== Canis lupus FLNC (Filamin C) ==

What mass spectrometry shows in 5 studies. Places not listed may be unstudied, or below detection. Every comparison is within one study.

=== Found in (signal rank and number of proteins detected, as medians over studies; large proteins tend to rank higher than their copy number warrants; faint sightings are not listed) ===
  endothelial colony-forming cells | no. 420 of 7200 (1 study)
  mammary tumor | no. 900 of 2000 (1 study)

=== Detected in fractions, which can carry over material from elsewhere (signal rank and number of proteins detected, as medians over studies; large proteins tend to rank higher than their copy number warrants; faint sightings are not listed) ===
  adipose-derived mesenchymal stem cells, culture medium | no. 30 of 580 (2 studies, 27 to 33)
  proximal colon, mucus | no. 630 of 3200 (1 study)
  cecum, mucus | no. 600 of 2700 (1 study)
  ileum, mucus | no. 700 of 3100 (1 study)
  distal colon, mucus | no. 860 of 3600 (1 study)